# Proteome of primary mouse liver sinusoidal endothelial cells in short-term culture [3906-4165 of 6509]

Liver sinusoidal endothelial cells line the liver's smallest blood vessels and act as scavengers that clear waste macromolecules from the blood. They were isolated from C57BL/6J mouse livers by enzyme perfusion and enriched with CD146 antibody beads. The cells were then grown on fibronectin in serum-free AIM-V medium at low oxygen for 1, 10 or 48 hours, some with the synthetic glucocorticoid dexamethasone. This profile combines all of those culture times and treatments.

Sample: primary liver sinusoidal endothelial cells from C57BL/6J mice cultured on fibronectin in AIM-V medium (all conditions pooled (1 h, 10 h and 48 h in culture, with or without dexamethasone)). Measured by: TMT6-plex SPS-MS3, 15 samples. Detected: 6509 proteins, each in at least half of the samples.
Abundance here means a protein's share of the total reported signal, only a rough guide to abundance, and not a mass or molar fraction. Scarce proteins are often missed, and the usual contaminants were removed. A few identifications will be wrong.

| symbol | name | amount (ppm) | seen in |
| --- | --- | --- | --- |
| Cmbl | Carboxymethylenebutenolidase homolog | 22 | 15/15 |
| Babam2 | BRISC and BRCA1-A complex member 2 | 22 | 15/15 |
| Jpt1 | Jupiter microtubule associated homolog 1 | 22 | 15/15 |
| Exosc2 | Exosome complex component RRP4 | 22 | 15/15 |
| Vps37b | Vacuolar protein sorting-associated protein 37B | 22 | 15/15 |
| Nelfa | Negative elongation factor A | 22 | 15/15 |
| Fam76b | Protein FAM76B | 22 | 15/15 |
| Pgghg | Protein-glucosylgalactosylhydroxylysine glucosidase | 22 | 15/15 |
| Mpdz | Multiple PDZ domain protein | 22 | 15/15 |
| Ctnnbl1 | Beta-catenin-like protein 1 | 22 | 15/15 |
| Ranbp10 | Ran-binding protein 10 | 22 | 15/15 |
| Tmem11 | Transmembrane protein 11, mitochondrial | 22 | 10/15 |
| Ppm1b | Protein phosphatase 1B | 22 | 15/15 |
| Cnksr3 | Connector enhancer of kinase suppressor of ras 3 | 22 | 15/15 |
| Champ1 | Chromosome alignment-maintaining phosphoprotein 1 | 22 | 15/15 |
| Angpt2 | Angiopoietin-2 | 22 | 15/15 |
| Wbp4 | WW domain-binding protein 4 | 22 | 15/15 |
| Atp1b1 | Sodium/potassium-transporting ATPase subunit beta-1 | 22 | 15/15 |
| Virma | Protein virilizer homolog | 22 | 15/15 |
| Prex1 | Phosphatidylinositol 3,4,5-trisphosphate-dependent Rac exchanger 1 protein | 22 | 15/15 |
| Tsfm | Elongation factor Ts, mitochondrial | 22 | 15/15 |
| Anpep | Aminopeptidase N | 22 | 15/15 |
| Tma16 | Translation machinery-associated protein 16 | 22 | 15/15 |
| Sigirr | Single Ig IL-1-related receptor | 22 | 15/15 |
| Lsm8 | U6 snRNA-associated Sm-like protein LSm8 | 22 | 15/15 |
| Rapgef3 | Rap guanine nucleotide exchange factor 3 | 22 | 15/15 |
| Sar1b | Small COPII coat GTPase SAR1B | 22 | 15/15 |
| Phf2 | Lysine-specific demethylase PHF2 | 22 | 15/15 |
| Tdrd3 | Tudor domain-containing protein 3 | 22 | 15/15 |
| Rell1 | RELT-like protein 1 | 22 | 15/15 |
| Pou2f1/Pou2f3 | POU domain, class 2, transcription factor 1 | 22 | 15/15 |
| Pum1 | Pumilio homolog 1 | 22 | 15/15 |
| Srpk2 | SRSF protein kinase 2 | 22 | 15/15 |
| Gcdh | Glutaryl-CoA dehydrogenase, mitochondrial | 22 | 15/15 |
| Irgq | Immunity-related GTPase family Q protein | 22 | 15/15 |
| Agap3 | Arf-GAP with GTPase, ANK repeat and PH domain-containing protein 3 | 22 | 15/15 |
| Msmo1 | Methylsterol monooxygenase 1 | 22 | 10/15 |
| Slc10a1 | Hepatic sodium/bile acid cotransporter | 22 | 15/15 |
| Tom1 | Target of Myb1 membrane trafficking protein | 22 | 15/15 |
| Lamtor2 | Ragulator complex protein LAMTOR2 | 22 | 10/15 |
| Dgat1 | Diacylglycerol O-acyltransferase 1 | 22 | 15/15 |
| Tmem9b | Transmembrane protein 9B | 21 | 15/15 |
| Hsd17b13 | 17-beta-hydroxysteroid dehydrogenase 13 | 21 | 15/15 |
| Stx17 | Syntaxin-17 | 21 | 15/15 |
| Dcp1a | mRNA-decapping enzyme 1A | 21 | 15/15 |
| Abcd1 | ATP-binding cassette sub-family D member 1 | 21 | 15/15 |
| Smtn | Smoothelin | 21 | 15/15 |
| Gtf3c3 | General transcription factor IIIC, polypeptide 3 | 21 | 15/15 |
| Znf787 | Zinc finger protein 787 | 21 | 15/15 |
| Ddt | D-dopachrome decarboxylase | 21 | 15/15 |
| Snrpe | Small nuclear ribonucleoprotein E | 21 | 15/15 |
| Magi3 | Membrane-associated guanylate kinase, WW and PDZ domain-containing protein 3 | 21 | 15/15 |
| Tfrc | Transferrin receptor protein 1 | 21 | 15/15 |
| Ocrl | Inositol polyphosphate 5-phosphatase OCRL | 21 | 15/15 |
| Rhod | Rho-related GTP-binding protein RhoD | 21 | 15/15 |
| Irf2bpl | Probable E3 ubiquitin-protein ligase IRF2BPL | 21 | 15/15 |
| Phc2 | Polyhomeotic-like protein 2 | 21 | 15/15 |
| Sppl2a | Signal peptide peptidase-like 2A | 21 | 15/15 |
| Ppp1r13b | Apoptosis-stimulating of p53 protein 1 | 21 | 15/15 |
| Hba | Hemoglobin subunit alpha | 21 | 15/15 |
| Cpne8 | Copine-8 | 21 | 15/15 |
| Arfrp1 | ADP-ribosylation factor-related protein 1 | 21 | 15/15 |
| Phyhd1 | Phytanoyl-CoA dioxygenase domain-containing protein 1 | 21 | 15/15 |
| Nosip | Nitric oxide synthase-interacting protein | 21 | 15/15 |
| Pde12 | 2',5'-phosphodiesterase 12 | 21 | 15/15 |
| Mcoln1 | Mucolipin-1 | 21 | 15/15 |
| Kat7 | Histone acetyltransferase KAT7 | 21 | 15/15 |
| Susd2 | Sushi domain-containing protein 2 | 21 | 15/15 |
| Dnajb12 | DnaJ homolog subfamily B member 12 | 21 | 15/15 |
| Bin3 | Bridging integrator 3 | 21 | 15/15 |
| Mideas | Mitotic deacetylase associated SANT domain protein | 21 | 15/15 |
| Dtnbp1 | Dysbindin | 21 | 15/15 |
| Cactin | Splicing factor Cactin | 21 | 15/15 |
| Sharpin | Sharpin | 21 | 15/15 |
| Mre11 | Double-strand break repair protein MRE11 | 21 | 15/15 |
| Wipf1 | WAS/WASL-interacting protein family member 1 | 21 | 15/15 |
| Srr | Serine racemase | 21 | 15/15 |
| Exosc6 | Exosome complex component MTR3 | 21 | 15/15 |
| Fkbp11 | Peptidyl-prolyl cis-trans isomerase FKBP11 | 21 | 15/15 |
| Mrps22 | Small ribosomal subunit protein mS22 | 21 | 15/15 |
| Arl1 | ADP-ribosylation factor-like protein 1 | 21 | 15/15 |
| Ndrg2 | Protein NDRG2 | 21 | 15/15 |
| Ccnt1 | Cyclin-T1 | 21 | 15/15 |
| Sra1 | Steroid receptor RNA activator 1 | 21 | 15/15 |
| Rab28 | Ras-related protein Rab-28 | 21 | 15/15 |
| Polb | DNA polymerase beta | 21 | 15/15 |
| Cln8 | Protein CLN8 | 21 | 15/15 |
| Kctd10 | BTB/POZ domain-containing adapter for CUL3-mediated RhoA degradation protein 3 | 21 | 15/15 |
| Nt5c3b | 7-methylguanosine phosphate-specific 5'-nucleotidase | 21 | 15/15 |
| Rap2a | Ras-related protein Rap-2a | 21 | 15/15 |
| Vps41 | Vacuolar protein sorting-associated protein 41 homolog | 21 | 15/15 |
| Nbea | Neurobeachin | 21 | 15/15 |
| Fnbp4 | Formin-binding protein 4 | 21 | 15/15 |
| Tmt1b | Thiol S-methyltransferase TMT1B | 21 | 15/15 |
| Tmem59 | Transmembrane protein 59 | 21 | 14/15 |
| Usp12 | Ubiquitin carboxyl-terminal hydrolase 12 | 21 | 15/15 |
| Rab20 | Ras-related protein Rab-20 | 21 | 15/15 |
| Msh2 | DNA mismatch repair protein Msh2 | 21 | 15/15 |
| Gucy1a1 | Guanylate cyclase soluble subunit alpha-1 | 21 | 15/15 |
| Cyp2d9 | Cytochrome P450 2D9 | 21 | 15/15 |
| Amacr | Alpha-methylacyl-CoA racemase | 21 | 15/15 |
| Ap1g2 | AP-1 complex subunit gamma-like 2 | 21 | 15/15 |
| Gpt2 | Alanine aminotransferase 2 | 21 | 15/15 |
| Hsbp1 | Heat shock factor-binding protein 1 | 21 | 15/15 |
| Ssbp1 | Single-stranded DNA-binding protein, mitochondrial | 20 | 15/15 |
| Adgre5 | Adhesion G protein-coupled receptor E5 | 20 | 15/15 |
| Ccdc127 | Coiled-coil domain-containing protein 127 | 20 | 15/15 |
| Eef1e1 | Eukaryotic translation elongation factor 1 epsilon-1 | 20 | 15/15 |
| Ciapin1 | Anamorsin | 20 | 15/15 |
| Exosc4 | Exosome complex component RRP41 | 20 | 15/15 |
| Ndfip1 | NEDD4 family-interacting protein 1 | 20 | 15/15 |
| Hs2st1 | Heparan sulfate 2-O-sulfotransferase 1 | 20 | 15/15 |
| Lamtor3 | Ragulator complex protein LAMTOR3 | 20 | 15/15 |
| Kin | DNA/RNA-binding protein KIN17 | 20 | 15/15 |
| Ehmt1 | Histone-lysine N-methyltransferase EHMT1 | 20 | 15/15 |
| Fbxo4 | F-box only protein 4 | 20 | 15/15 |
| Ankrd28 | Serine/threonine-protein phosphatase 6 regulatory ankyrin repeat subunit A | 20 | 15/15 |
| Exosc1 | Exosome complex component CSL4 | 20 | 15/15 |
| Agl | Glycogen debranching enzyme | 20 | 15/15 |
| Arb2a | Cotranscriptional regulator ARB2A | 20 | 15/15 |
| Abcb7 | Iron-sulfur clusters transporter ABCB7, mitochondrial | 20 | 15/15 |
| Nup188 | Nucleoporin NUP188 | 20 | 15/15 |
| Ddx41 | Probable ATP-dependent RNA helicase DDX41 | 20 | 15/15 |
| Slu7 | Pre-mRNA-splicing factor SLU7 | 20 | 15/15 |
| Nadk | NAD kinase | 20 | 15/15 |
| Snx7 | Sorting nexin-7 | 20 | 15/15 |
| Mlst8 | Target of rapamycin complex subunit LST8 | 20 | 15/15 |
| Mtmr3 | Phosphatidylinositol-3,5-bisphosphate 3-phosphatase MTMR3 | 20 | 15/15 |
| Stx11 | Syntaxin-11 | 20 | 15/15 |
| Macrod1 | ADP-ribose glycohydrolase MACROD1 | 20 | 15/15 |
| Rrp1 | Ribosomal RNA processing protein 1 homolog A | 20 | 15/15 |
| Rgs19 | Regulator of G-protein signaling 19 | 20 | 15/15 |
| Dennd1a | DENN domain-containing protein 1A | 20 | 15/15 |
| Ahcyl2 | Putative adenosylhomocysteinase 3 | 20 | 15/15 |
| Mindy2 | Ubiquitin carboxyl-terminal hydrolase MINDY-2 | 20 | 15/15 |
| Anapc2 | Anaphase-promoting complex subunit 2 | 20 | 15/15 |
| Mmab | Corrinoid adenosyltransferase MMAB | 20 | 15/15 |
| Ndel1 | Nuclear distribution protein nudE-like 1 | 20 | 15/15 |
| Tlnrd1 | Talin rod domain-containing protein 1 | 20 | 15/15 |
| Man1a2 | Mannosyl-oligosaccharide 1,2-alpha-mannosidase IB | 20 | 15/15 |
| Znrd2 | Protein ZNRD2 | 20 | 15/15 |
| Akr1d1 | Aldo-keto reductase family 1 member D1 | 20 | 15/15 |
| Mcee | Methylmalonyl-CoA epimerase, mitochondrial | 20 | 10/15 |
| Bola1 | BolA-like protein 1 | 20 | 15/15 |
| Pdcd11 | Protein RRP5 homolog | 20 | 15/15 |
| Eya3 | Protein phosphatase EYA3 | 20 | 15/15 |
| Ppp1r14a | Protein phosphatase 1 regulatory subunit 14A | 20 | 15/15 |
| Tada1 | Transcriptional adapter 1 | 20 | 15/15 |
| Aspdh | Aspartate dehydrogenase domain-containing protein | 20 | 10/15 |
| Ptcd3 | Small ribosomal subunit protein mS39 | 20 | 15/15 |
| Crlf3 | Cytokine receptor-like factor 3 | 20 | 15/15 |
| Rufy2 | RUN and FYVE domain-containing protein 2 | 20 | 15/15 |
| Tbc1d8b | TBC1 domain family member 8B | 20 | 15/15 |
| Commd1 | COMM domain-containing protein 1 | 20 | 15/15 |
| Cnst | Consortin | 20 | 15/15 |
| Sele | E-selectin | 19 | 15/15 |
| Ppp4r2 | Serine/threonine-protein phosphatase 4 regulatory subunit 2 | 19 | 15/15 |
| Cbfb | Core-binding factor subunit beta | 19 | 15/15 |
| Nadk2 | NAD kinase 2, mitochondrial | 19 | 15/15 |
| Armc10 | Armadillo repeat-containing protein 10 | 19 | 15/15 |
| Lgalsl | Galectin-related protein | 19 | 15/15 |
| Acyp2 | Acylphosphatase-2 | 19 | 15/15 |
| Degs1 | Sphingolipid delta(4)-desaturase DES1 | 19 | 15/15 |
| Rbm28 | RNA-binding protein 28 | 19 | 15/15 |
| Zdhhc20 | Palmitoyltransferase ZDHHC20 | 19 | 15/15 |
| Sh3rf1 | E3 ubiquitin-protein ligase SH3RF1 | 19 | 15/15 |
| Vsig4 | V-set and immunoglobulin domain containing 4 | 19 | 15/15 |
| Rbm42 | RNA-binding protein 42 | 19 | 15/15 |
| Aldh3b1 | Aldehyde dehydrogenase family 3 member B1 | 19 | 15/15 |
| Psmd10 | 26S proteasome non-ATPase regulatory subunit 10 | 19 | 15/15 |
| Kif1b | Kinesin-like protein KIF1B | 19 | 15/15 |
| Tsr2 | Pre-rRNA-processing protein TSR2 homolog | 19 | 15/15 |
| Prxl2a | Peroxiredoxin-like 2A | 19 | 15/15 |
| Dap3 | Small ribosomal subunit protein mS29 | 19 | 15/15 |
| Cd302 | CD302 antigen | 19 | 15/15 |
| Slc66a2 | Solute carrier family 66 member 2 | 19 | 15/15 |
| Txndc11 | Thioredoxin domain-containing protein 11 | 19 | 10/15 |
| Gtf2h1 | General transcription factor IIH subunit 1 | 19 | 15/15 |
| Slco1b2 | Solute carrier organic anion transporter family member 1B2 | 19 | 15/15 |
| Lrrc40 | Leucine-rich repeat-containing protein 40 | 19 | 15/15 |
| Snapin | SNARE-associated protein Snapin | 19 | 15/15 |
| Fuca1 | Tissue alpha-L-fucosidase | 19 | 15/15 |
| Tsc1 | Hamartin | 19 | 14/15 |
| Pex5 | Peroxisomal targeting signal 1 receptor | 19 | 15/15 |
| Fam167b | Protein FAM167B | 19 | 15/15 |
| Mxra8 | Matrix remodeling-associated protein 8 | 19 | 15/15 |
| Cdipt | CDP-diacylglycerol--inositol 3-phosphatidyltransferase | 19 | 15/15 |
| Ube3c | Ubiquitin-protein ligase E3C | 19 | 15/15 |
| Rabggtb | Geranylgeranyl transferase type-2 subunit beta | 19 | 15/15 |
| Cutc | Copper homeostasis protein cutC homolog | 19 | 15/15 |
| Bysl | Bystin | 19 | 15/15 |
| Cic | Protein capicua homolog | 19 | 15/15 |
| Retreg3 | Reticulophagy regulator 3 | 19 | 15/15 |
| Tmem115 | Transmembrane protein 115 | 19 | 15/15 |
| Aldh8a1 | 2-aminomuconic semialdehyde dehydrogenase | 19 | 15/15 |
| Cnr2 | Cannabinoid receptor 2 | 19 | 15/15 |
| Ubap1 | Ubiquitin-associated protein 1 | 19 | 15/15 |
| Metap1 | Methionine aminopeptidase 1 | 19 | 15/15 |
| Aftph | Aftiphilin | 19 | 15/15 |
| Tmcc1 | Transmembrane and coiled-coil domains protein 1 | 19 | 15/15 |
| Gpt | Alanine aminotransferase 1 | 19 | 15/15 |
| Gpr107 | Protein GPR107 | 19 | 15/15 |
| Hint3 | Adenosine 5'-monophosphoramidase HINT3 | 19 | 15/15 |
| Selenoo | Protein adenylyltransferase SelO, mitochondrial | 19 | 15/15 |
| Akr1c19 | Aldo-keto reductase family 1, member C19 | 19 | 15/15 |
| Myh11 | Myosin-11 | 19 | 15/15 |
| Hsd3b3/Hsd3b2/Hsd3b6 | 3 beta-hydroxysteroid dehydrogenase/Delta 5-->4-isomerase type 3 | 19 | 15/15 |
| Nt5c2 | Cytosolic purine 5'-nucleotidase | 19 | 15/15 |
| Cdk6 | Cyclin-dependent kinase 6 | 19 | 15/15 |
| Il3ra | Interleukin-3 receptor subunit alpha | 19 | 15/15 |
| Vnn1 | Pantetheinase | 19 | 15/15 |
| Efcab3 | EF-hand calcium binding domain 3 | 19 | 15/15 |
| IntS13 | Integrator complex subunit 13 | 19 | 15/15 |
| Spta1 | Spectrin alpha chain, erythrocytic 1 | 19 | 13/15 |
| Fbrsl1 | Fibrosin-like 1 | 19 | 15/15 |
| Sparc | SPARC | 19 | 15/15 |
| Sike1 | Suppressor of IKBKE 1 | 19 | 15/15 |
| Ndst1 | Bifunctional heparan sulfate N-deacetylase/N-sulfotransferase 1 | 19 | 15/15 |
| Tmem87b | Transmembrane protein 87B | 19 | 15/15 |
| Dhx57 | Putative ATP-dependent RNA helicase DHX57 | 19 | 15/15 |
| Llgl1 | Lethal(2) giant larvae protein homolog 1 | 19 | 15/15 |
| Rassf1 | Ras association domain-containing protein 1 | 19 | 15/15 |
| Pipox | Peroxisomal sarcosine oxidase | 19 | 15/15 |
| Kif3a | Kinesin-like protein KIF3A | 19 | 15/15 |
| Ngly1 | Peptide-N(4)-(N-acetyl-beta-glucosaminyl)asparagine amidase | 19 | 15/15 |
| Comtd1 | Catechol O-methyltransferase domain-containing protein 1 | 19 | 15/15 |
| Naalad2 | N-acetylated-alpha-linked acidic dipeptidase 2 | 19 | 10/15 |
| Rabgap1l | Rab GTPase-activating protein 1-like | 19 | 15/15 |
| Tlk2 | Serine/threonine-protein kinase tousled-like 2 | 19 | 15/15 |
| Daxx | Death domain-associated protein 6 | 19 | 15/15 |
| Pxmp2 | Peroxisomal membrane protein 2 | 19 | 15/15 |
| Trio | Triple functional domain protein | 19 | 15/15 |
| Rin2 | Ras and Rab interactor 2 | 19 | 15/15 |
| Cd1d1/Cd1d2 | Antigen-presenting glycoprotein CD1d1 | 19 | 10/15 |
| Tmem51 | Transmembrane protein 51 | 18 | 15/15 |
| Sin3b | Paired amphipathic helix protein Sin3b | 18 | 15/15 |
| Rpp30 | Ribonuclease P protein subunit p30 | 18 | 15/15 |
| Khdc4 | KH homology domain-containing protein 4 | 18 | 15/15 |
| Mrps26 | Small ribosomal subunit protein mS26 | 18 | 15/15 |
| Phf6 | PHD finger protein 6 | 18 | 15/15 |
| Ubp1 | Upstream-binding protein 1 | 18 | 15/15 |
| Acot8 | Acyl-coenzyme A thioesterase 8 | 18 | 15/15 |
| Trip6 | Thyroid receptor-interacting protein 6 | 18 | 15/15 |
| Rpe | Ribulose-phosphate 3-epimerase | 18 | 15/15 |
| Igkv6-23 | Immunoglobulin kappa variable 6-23 | 18 | 15/15 |
| Cd55 | Complement decay-accelerating factor, GPI-anchored | 18 | 15/15 |
| Sap130 | Histone deacetylase complex subunit SAP130 | 18 | 15/15 |
| Fyb1 | FYN-binding protein 1 | 18 | 15/15 |
| Tmem181a | Transmembrane protein 181A | 18 | 15/15 |
| Mcl1 | Induced myeloid leukemia cell differentiation protein Mcl-1 homolog | 18 | 15/15 |
| Retsat | All-trans-retinol 13,14-reductase | 18 | 15/15 |
| Cnot10 | CCR4-NOT transcription complex subunit 10 | 18 | 15/15 |
| Scaf8 | SR-related and CTD-associated factor 8 | 18 | 15/15 |
| Wdr43 | WD repeat-containing protein 43 | 18 | 15/15 |
| Gcat | 2-amino-3-ketobutyrate coenzyme A ligase, mitochondrial | 18 | 15/15 |
| Thoc3 | THO complex subunit 3 | 18 | 15/15 |
| Tpcn1 | Two pore calcium channel protein 1 | 18 | 15/15 |
| Arvcf | Splicing regulator ARVCF | 18 | 11/15 |
| Glb1l | Beta-galactosidase-1-like protein | 18 | 15/15 |
| Gde1 | Glycerophosphodiester phosphodiesterase 1 | 18 | 15/15 |